**PAP27 (Probable inactive purple acid phosphatase 27) in Arabidopsis thaliana**

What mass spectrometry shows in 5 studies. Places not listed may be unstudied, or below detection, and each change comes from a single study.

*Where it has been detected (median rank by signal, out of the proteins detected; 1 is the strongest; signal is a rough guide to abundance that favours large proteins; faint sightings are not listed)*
root — rank 3600 of 7100 (4 studies, 1700 to 5300)

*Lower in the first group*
seeds of Arabidopsis thaliana accession Cvi-0; imbibed (48 h) vs after-ripened seeds, monosomal fraction: 2.4-fold (n=3)
shoots of Arabidopsis thaliana seedlings; 48 h phosphate resupply vs continued phosphate starvation: 3.3-fold (n=4)